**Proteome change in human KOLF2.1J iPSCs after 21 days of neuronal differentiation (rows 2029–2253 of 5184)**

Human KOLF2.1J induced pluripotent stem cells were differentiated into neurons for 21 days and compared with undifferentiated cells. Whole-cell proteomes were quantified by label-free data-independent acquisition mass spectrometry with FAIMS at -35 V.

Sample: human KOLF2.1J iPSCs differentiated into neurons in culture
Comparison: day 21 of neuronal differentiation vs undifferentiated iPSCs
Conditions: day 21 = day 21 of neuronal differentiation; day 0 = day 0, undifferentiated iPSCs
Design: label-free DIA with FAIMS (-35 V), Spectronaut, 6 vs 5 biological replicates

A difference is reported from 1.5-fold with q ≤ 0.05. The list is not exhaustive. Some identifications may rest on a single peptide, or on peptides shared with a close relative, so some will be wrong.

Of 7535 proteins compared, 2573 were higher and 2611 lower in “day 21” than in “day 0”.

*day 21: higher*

| gene | name | fold | consistent replicates |
| --- | --- | --- | --- |
| BIN1 | Myc box-dependent-interacting protein 1 | 4.6-fold | 6/6 |
| PRKAR2A | cAMP-dependent protein kinase type II-alpha regulatory subunit | 4.6-fold | 6/6 |
| CEP170 | Centrosomal protein of 170 kDa | 4.6-fold | 6/6 |
| MIEF1 | Mitochondrial dynamics protein MIEF1 | 4.6-fold | 6/6 |
| GPC1 | Glypican-1 | 4.6-fold | 6/6 |
| SCRN2 | Secernin-2 | 4.6-fold | 4/4 |
| ABCB10 | ATP-binding cassette sub-family B member 10, mitochondrial | 4.6-fold | 6/6 |
| COMTD1 | Catechol O-methyltransferase domain-containing protein 1 | 4.6-fold | 6/6 |
| ANKRD50 | Ankyrin repeat domain-containing protein 50 | 4.6-fold | 6/6 |
| DST | Dystonin | 4.6-fold | 6/6 |
| LANCL1 | Glutathione S-transferase LANCL1 | 4.6-fold | 6/6 |
| TCP11L1 | T-complex protein 11-like protein 1 | 4.6-fold | 6/6 |
| FKBP1B | Peptidyl-prolyl cis-trans isomerase FKBP1B | 4.6-fold | 6/6 |
| ABI3 | ABI gene family member 3 | 4.6-fold | 6/6 |
| PDPK1 | 3-phosphoinositide-dependent protein kinase 1 | 4.6-fold | 6/6 |
| CALB1 | Calbindin | 4.6-fold | 6/6 |
| PRR14L | Protein PRR14L | 4.6-fold | 6/6 |
| KIF3A | Kinesin-like protein KIF3A | 4.6-fold | 6/6 |
| PPP1R12B | Protein phosphatase 1 regulatory subunit 12B | 4.5-fold | 6/6 |
| NAPA | Alpha-soluble NSF attachment protein | 4.5-fold | 6/6 |
| CNTNAP5 | Contactin-associated protein-like 5 | 4.5-fold | 6/6 |
| CAB39L | Calcium-binding protein 39-like | 4.5-fold | 6/6 |
| TAB3 | TGF-beta-activated kinase 1 and MAP3K7-binding protein 3 | 4.5-fold | 6/6 |
| INPP5E | Phosphatidylinositol polyphosphate 5-phosphatase type IV | 4.5-fold | 6/6 |
| PPFIA1 | PTPRF interacting protein alpha 1 | 4.5-fold | 6/6 |
| SLC41A3 | Solute carrier family 41 member 3 | 4.5-fold | 6/6 |
| MTRF1L | Peptide chain release factor 1-like, mitochondrial | 4.5-fold | 6/6 |
| PPP1R21 | Protein phosphatase 1 regulatory subunit 21 | 4.5-fold | 6/6 |
| HK1 | Hexokinase-1 | 4.5-fold | 6/6 |
| CAP2 | Adenylyl cyclase-associated protein 2 | 4.5-fold | 6/6 |
| NCOA7 | Nuclear receptor coactivator 7 | 4.5-fold | 6/6 |
| NDUFA5 | NADH dehydrogenase [ubiquinone] 1 alpha subcomplex subunit 5 | 4.5-fold | 6/6 |
| CCDC120 | Coiled-coil domain-containing protein 120 | 4.5-fold | 5/5 |
| AGFG2 | Arf-GAP domain and FG repeat-containing protein 2 | 4.4-fold | 4/4 |
| TUSC3 | Dolichyl-diphosphooligosaccharide--protein glycosyltransferase subunit TUSC3 | 4.4-fold | 4/4 |
| TSPAN14 | Tetraspanin-14 | 4.4-fold | 6/6 |
| IMPA1 | Inositol monophosphatase 1 | 4.4-fold | 6/6 |
| CBX4 | E3 SUMO-protein ligase CBX4 | 4.4-fold | 6/6 |
| TMEM120B | Transmembrane protein 120B | 4.4-fold | 6/6 |
| MTMR3 | Phosphatidylinositol-3,5-bisphosphate 3-phosphatase MTMR3 | 4.4-fold | 6/6 |
| CDH2 | Cadherin-2 | 4.4-fold | 6/6 |
| PPP3CB | Serine/threonine-protein phosphatase 2B catalytic subunit beta isoform | 4.4-fold | 6/6 |
| PPTC7 | Protein phosphatase PTC7 homolog | 4.4-fold | 6/6 |
| SENP7 | Sentrin-specific protease 7 | 4.4-fold | 6/6 |
| CRAT | Carnitine O-acetyltransferase | 4.4-fold | 6/6 |
| HSD17B8 | (3R)-3-hydroxyacyl-CoA dehydrogenase | 4.4-fold | 6/6 |
| RNF170 | E3 ubiquitin-protein ligase RNF170 | 4.4-fold | 6/6 |
| PRODH | Proline dehydrogenase 1, mitochondrial | 4.4-fold | 6/6 |
| DHRS11 | Dehydrogenase/reductase SDR family member 11 | 4.4-fold | 5/5 |
| GLRX | Glutaredoxin-1 | 4.4-fold | 6/6 |
| C1orf43 | Protein C1orf43 | 4.4-fold | 6/6 |
| APOOL | MICOS complex subunit MIC27 | 4.4-fold | 6/6 |
| ATP6V1D | V-type proton ATPase subunit D | 4.4-fold | 6/6 |
| LMF1 | Lipase maturation factor 1 | 4.4-fold | 6/6 |
| HOOK3 | Protein Hook homolog 3 | 4.4-fold | 6/6 |
| ATP8A2 | Phospholipid-transporting ATPase IB | 4.4-fold | 6/6 |
| ADARB1 | Double-stranded RNA-specific editase 1 | 4.4-fold | 6/6 |
| DIAPH3 | Protein diaphanous homolog 3 | 4.4-fold | 5/5 |
| PPP1R18 | Phostensin | 4.4-fold | 6/6 |
| PEX11B | Peroxisomal membrane protein 11B | 4.3-fold | 6/6 |
| PRICKLE2 | Prickle-like protein 2 | 4.3-fold | 6/6 |
| SHOC2 | Leucine-rich repeat protein SHOC-2 | 4.3-fold | 6/6 |
| GREB1 | Protein GREB1 | 4.3-fold | 6/6 |
| KLHL22 | Kelch-like protein 22 | 4.3-fold | 6/6 |
| SIPA1L2 | Signal-induced proliferation-associated 1-like protein 2 | 4.3-fold | 6/6 |
| JMJD7 | Bifunctional peptidase and (3S)-lysyl hydroxylase JMJD7 | 4.3-fold | 6/6 |
| TTC7B | Tetratricopeptide repeat protein 7B | 4.3-fold | 6/6 |
| BRPF3 | Bromodomain and PHD finger-containing protein 3 | 4.3-fold | 5/5 |
| TERF2IP | Telomeric repeat-binding factor 2-interacting protein 1 | 4.3-fold | 6/6 |
| RABL2B | Rab-like protein 2B | 4.3-fold | 6/6 |
| SGTB | Small glutamine-rich tetratricopeptide repeat-containing protein beta | 4.3-fold | 6/6 |
| CCDC127 | Coiled-coil domain-containing protein 127 | 4.3-fold | 6/6 |
| ATP6V1A | V-type proton ATPase catalytic subunit A | 4.3-fold | 6/6 |
| ALAD | Delta-aminolevulinic acid dehydratase | 4.3-fold | 6/6 |
| YKT6 | Synaptobrevin homolog YKT6 | 4.3-fold | 6/6 |
| MVP | Major vault protein | 4.3-fold | 6/6 |
| SLC27A4 | Long-chain fatty acid transport protein 4 | 4.3-fold | 6/6 |
| TRPM4 | Transient receptor potential cation channel subfamily M member 4 | 4.3-fold | 6/6 |
| TAOK2 | Serine/threonine-protein kinase TAO2 | 4.3-fold | 6/6 |
| KIF26A | Kinesin-like protein KIF26A | 4.2-fold | 6/6 |
| SLC25A11 | Mitochondrial 2-oxoglutarate/malate carrier protein | 4.2-fold | 6/6 |
| ST7 | Suppression of tumorigenicity 7 | 4.2-fold | 6/6 |
| DCTN4 | Dynactin subunit 4 | 4.2-fold | 6/6 |
| VPS13C | Intermembrane lipid transfer protein VPS13C | 4.2-fold | 6/6 |
| SEMA4D | Semaphorin-4D | 4.2-fold | 6/6 |
| TPPP | Tubulin polymerization-promoting protein | 4.2-fold | 6/6 |
| RAB8B | Ras-related protein Rab-8B | 4.2-fold | 6/6 |
| TRAPPC9 | Trafficking protein particle complex subunit 9 | 4.2-fold | 6/6 |
| ARHGEF10L | Rho guanine nucleotide exchange factor 10-like protein | 4.2-fold | 6/6 |
| ABL2 | Tyrosine-protein kinase ABL2 | 4.2-fold | 6/6 |
| CDIPT | CDP-diacylglycerol--inositol 3-phosphatidyltransferase | 4.2-fold | 6/6 |
| TULP4 | Tubby-related protein 4 | 4.2-fold | 6/6 |
| SLC25A24 | Mitochondrial adenyl nucleotide antiporter SLC25A24 | 4.2-fold | 6/6 |
| MICAL3 | [F-actin]-monooxygenase MICAL3 | 4.2-fold | 6/6 |
| PEBP1 | Phosphatidylethanolamine-binding protein 1 | 4.2-fold | 6/6 |
| CSTPP1 | Centriolar satellite-associated tubulin polyglutamylase complex regulator 1 | 4.2-fold | 6/6 |
| CABLES2 | CDK5 and ABL1 enzyme substrate 2 | 4.2-fold | 6/6 |
| FUT8 | Alpha-(1,6)-fucosyltransferase | 4.2-fold | 6/6 |
| CEP41 | Centrosomal protein of 41 kDa | 4.2-fold | 6/6 |
| RAB30 | Ras-related protein Rab-30 | 4.2-fold | 6/6 |
| TMTC2 | Protein O-mannosyl-transferase TMTC2 | 4.2-fold | 6/6 |
| ZNF428 | Zinc finger protein 428 | 4.2-fold | 6/6 |
| CD81 | CD81 antigen | 4.2-fold | 6/6 |
| PARD6A | Partitioning defective 6 homolog alpha | 4.2-fold | 6/6 |
| PLA2G15 | Lysosomal phospholipase A and acyltransferase | 4.2-fold | 6/6 |
| CDC42BPB | Serine/threonine-protein kinase MRCK beta | 4.2-fold | 6/6 |
| MYCBP2 | E3 ubiquitin-protein ligase MYCBP2 | 4.2-fold | 6/6 |
| CDC42BPA | Serine/threonine-protein kinase MRCK alpha | 4.1-fold | 6/6 |
| ACP2 | Lysosomal acid phosphatase | 4.1-fold | 6/6 |
| PCYOX1 | Prenylcysteine oxidase 1 | 4.1-fold | 6/6 |
| ATP6V1H | V-type proton ATPase subunit H | 4.1-fold | 6/6 |
| TP53I11 | Tumor protein p53-inducible protein 11 | 4.1-fold | 6/6 |
| ST6GAL1 | Beta-galactoside alpha-2,6-sialyltransferase 1 | 4.1-fold | 4/4 |

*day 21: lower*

| gene | description | fold | consistent replicates |
| --- | --- | --- | --- |
| URB1 | Nucleolar pre-ribosomal-associated protein 1 | 3.5-fold | 6/6 |
| XRN2 | 5'-3' exoribonuclease 2 | 3.4-fold | 6/6 |
| RFC3 | Replication factor C subunit 3 | 3.4-fold | 6/6 |
| PSMG1 | Proteasome assembly chaperone 1 | 3.4-fold | 6/6 |
| PRKD3 | Serine/threonine-protein kinase D3 | 3.4-fold | 5/5 |
| SIGIRR | Single Ig IL-1-related receptor | 3.4-fold | 2/2 |
| CEP43 | Centrosomal protein 43 | 3.4-fold | 6/6 |
| SH3BP4 | SH3 domain-binding protein 4 | 3.4-fold | 6/6 |
| ETNK1 | ethanolamine kinase | 3.4-fold | 6/6 |
| TAF10 | Transcription initiation factor TFIID subunit 10 | 3.4-fold | 4/4 |
| ANKRD17 | Ankyrin repeat domain-containing protein 17 | 3.4-fold | 6/6 |
| RGPD8/RGPD5 | RANBP2-like and GRIP domain-containing protein 8 | 3.4-fold | 6/6 |
| GSN | Gelsolin | 3.4-fold | 6/6 |
| GTF2H1 | General transcription factor IIH subunit 1 | 3.4-fold | 4/4 |
| DCAF8 | DDB1- and CUL4-associated factor 8 | 3.4-fold | 2/2 |
| RPL7L1 | Ribosomal protein uL30-like | 3.4-fold | 6/6 |
| RFC5 | Replication factor C subunit 5 | 3.4-fold | 6/6 |
| ITPK1 | Inositol-tetrakisphosphate 1-kinase | 3.4-fold | 6/6 |
| UTP20 | Small subunit processome component 20 homolog | 3.4-fold | 6/6 |
| CHD1 | Chromodomain-helicase-DNA-binding protein 1 | 3.4-fold | 6/6 |
| DDX18 | ATP-dependent RNA helicase DDX18 | 3.4-fold | 6/6 |
| NUP42 | Nucleoporin NUP42 | 3.4-fold | 6/6 |
| NCOA4 | Nuclear receptor coactivator 4 | 3.4-fold | 4/4 |
| NUP58 | Nucleoporin p58/p45 | 3.4-fold | 4/4 |
| NTAN1 | Protein N-terminal asparagine amidohydrolase | 3.4-fold | 5/5 |
| UTP23 | rRNA-processing protein UTP23 homolog | 3.4-fold | 6/6 |
| LRPAP1 | Alpha-2-macroglobulin receptor-associated protein | 3.4-fold | 6/6 |
| WAPL | Wings apart-like protein homolog | 3.4-fold | 6/6 |
| QRICH1 | Transcriptional regulator QRICH1 | 3.4-fold | 5/5 |
| VASP | Vasodilator-stimulated phosphoprotein | 3.4-fold | 6/6 |
| CCN2 | CCN family member 2 | 3.4-fold | 4/4 |
| GPC3 | Glypican-3 | 3.4-fold | 5/5 |
| RPS21 | Small ribosomal subunit protein eS21 | 3.4-fold | 6/6 |
| MANBA | Beta-mannosidase | 3.4-fold | 6/6 |
| RCBTB1 | RCC1 and BTB domain-containing protein 1 | 3.3-fold | 2/2 |
| SRPK1 | SRSF protein kinase 1 | 3.3-fold | 6/6 |
| OGFOD1 | Prolyl 3-hydroxylase OGFOD1 | 3.3-fold | 6/6 |
| POM121 | Nuclear envelope pore membrane protein POM 121 | 3.3-fold | 6/6 |
| ALG6 | Dolichyl pyrophosphate Man9GlcNAc2 alpha-1,3-glucosyltransferase | 3.3-fold | 2/2 |
| FASTKD3 | FAST kinase domain-containing protein 3, mitochondrial | 3.3-fold | 5/5 |
| NOL6 | Nucleolar protein 6 | 3.3-fold | 6/6 |
| SMARCAL1 | SWI/SNF-related matrix-associated actin-dependent regulator of chromatin subfamily A-like protein 1 | 3.3-fold | 6/6 |
| EXOSC2 | Exosome complex component RRP4 | 3.3-fold | 6/6 |
| GPBP1L1 | Vasculin-like protein 1 | 3.3-fold | 3/3 |
| UBE2E1 | Ubiquitin-conjugating enzyme E2 E1 | 3.3-fold | 6/6 |
| RBBP4 | Histone-binding protein RBBP4 | 3.3-fold | 6/6 |
| RNASEH2B | Ribonuclease H2 subunit B | 3.3-fold | 3/3 |
| CDK6 | Cyclin-dependent kinase 6 | 3.3-fold | 6/6 |
| CUL4A | Cullin-4A | 3.3-fold | 6/6 |
| AGPAT5 | 1-acyl-sn-glycerol-3-phosphate acyltransferase epsilon | 3.3-fold | 6/6 |
| DNAJC8 | DnaJ homolog subfamily C member 8 | 3.3-fold | 6/6 |
| VPS13B | Intermembrane lipid transfer protein VPS13B | 3.3-fold | 2/2 |
| BBS4 | BBSome complex member BBS4 | 3.3-fold | 5/5 |
| PAPSS2 | Bifunctional 3'-phosphoadenosine 5'-phosphosulfate synthase 2 | 3.3-fold | 6/6 |
| TNIP1 | TNFAIP3-interacting protein 1 | 3.3-fold | 4/4 |
| ZNF219 | Zinc finger protein 219 | 3.3-fold | 6/6 |
| NR2C1 | Nuclear receptor subfamily 2 group C member 1 | 3.3-fold | 5/5 |
| FAM98A | Protein FAM98A | 3.3-fold | 6/6 |
| RSL1D1 | Ribosomal L1 domain-containing protein 1 | 3.3-fold | 6/6 |
| VCL | Vinculin | 3.3-fold | 6/6 |
| NUP107 | Nuclear pore complex protein Nup107 | 3.3-fold | 6/6 |
| PRRC1 | Protein PRRC1 | 3.3-fold | 6/6 |
| EIF3D | Eukaryotic translation initiation factor 3 subunit D | 3.3-fold | 6/6 |
| ATAD2 | ATPase family AAA domain-containing protein 2 | 3.3-fold | 6/6 |
| PAPOLG | Poly(A) polymerase gamma | 3.3-fold | 6/6 |
| RPS10 | Small ribosomal subunit protein eS10 | 3.3-fold | 6/6 |
| DDX28 | Probable ATP-dependent RNA helicase DDX28 | 3.3-fold | 6/6 |
| NLE1 | Notchless protein homolog 1 | 3.3-fold | 6/6 |
| GLMN | Glomulin | 3.3-fold | 6/6 |
| INPP5J | Phosphatidylinositol 4,5-bisphosphate 5-phosphatase A | 3.3-fold | 5/5 |
| TCF12 | Transcription factor 12 | 3.2-fold | 6/6 |
| XKR8 | XK-related protein 8 | 3.2-fold | 4/4 |
| EHMT2 | [histone H3]-lysine(9) N-methyltransferase | 3.2-fold | 6/6 |
| ZNF526 | Zinc finger protein 526 | 3.2-fold | 2/2 |
| ABCC4 | ATP-binding cassette sub-family C member 4 | 3.2-fold | 6/6 |
| NAT10 | RNA cytidine acetyltransferase | 3.2-fold | 6/6 |
| DDX42 | ATP-dependent RNA helicase DDX42 | 3.2-fold | 6/6 |
| ZCCHC8 | Zinc finger CCHC domain-containing protein 8 | 3.2-fold | 6/6 |
| SET | Protein SET | 3.2-fold | 6/6 |
| ACAP2 | Arf-GAP with coiled-coil, ANK repeat and PH domain-containing protein 2 | 3.2-fold | 6/6 |
| DHPS | Deoxyhypusine synthase | 3.2-fold | 6/6 |
| CLU | Clusterin | 3.2-fold | 6/6 |
| CNBP | CCHC-type zinc finger nucleic acid binding protein | 3.2-fold | 6/6 |
| BAG2 | BAG family molecular chaperone regulator 2 | 3.2-fold | 6/6 |
| LIMD1 | LIM domain-containing protein 1 | 3.2-fold | 6/6 |
| ANKHD1 | Ankyrin repeat and KH domain-containing protein 1 | 3.2-fold | 6/6 |
| LEMD3 | Inner nuclear membrane protein Man1 | 3.2-fold | 6/6 |
| CCDC25 | Coiled-coil domain-containing protein 25 | 3.2-fold | 6/6 |
| ECD | Protein ecdysoneless homolog | 3.2-fold | 4/4 |
| LGALS3BP | Galectin-3-binding protein | 3.2-fold | 6/6 |
| SECISBP2 | Selenocysteine insertion sequence-binding protein 2 | 3.2-fold | 5/5 |
| CSE1L | Exportin-2 | 3.2-fold | 6/6 |
| PTAR1 | Protein prenyltransferase alpha subunit repeat-containing protein 1 | 3.2-fold | 2/2 |
| GOLIM4 | Golgi integral membrane protein 4 | 3.2-fold | 6/6 |
| SUPT6H | Transcription elongation factor SPT6 | 3.2-fold | 6/6 |
| SWAP70 | Switch-associated protein 70 | 3.2-fold | 4/4 |
| RPL39/RPL39P5 | Large ribosomal subunit protein eL39 | 3.2-fold | 6/6 |
| EXOSC9 | Exosome complex component RRP45 | 3.2-fold | 6/6 |
| PDE5A | cGMP-specific 3',5'-cyclic phosphodiesterase | 3.2-fold | 2/2 |
| LYRM1 | LYR motif-containing protein 1 | 3.2-fold | 6/6 |
| GLDC | Glycine dehydrogenase (decarboxylating), mitochondrial | 3.2-fold | 6/6 |
| STAT2 | Signal transducer and activator of transcription 2 | 3.2-fold | 6/6 |
| POLR3E | DNA-directed RNA polymerase III subunit RPC5 | 3.1-fold | 6/6 |
| NUB1 | NEDD8 ultimate buster 1 | 3.1-fold | 6/6 |
| RPL18 | Large ribosomal subunit protein eL18 | 3.1-fold | 6/6 |
| PAF1 | RNA polymerase II-associated factor 1 homolog | 3.1-fold | 6/6 |
| DDX41 | Probable ATP-dependent RNA helicase DDX41 | 3.1-fold | 4/4 |
| RIOX1 | Ribosomal oxygenase 1 | 3.1-fold | 6/6 |
| DNAJC3 | DnaJ homolog subfamily C member 3 | 3.1-fold | 6/6 |
| CERT1 | Ceramide transfer protein | 3.1-fold | 6/6 |
| METTL5 | rRNA N(6)-adenosine-methyltransferase METTL5 | 3.1-fold | 6/6 |
| IPMK | Inositol polyphosphate multikinase | 3.1-fold | 6/6 |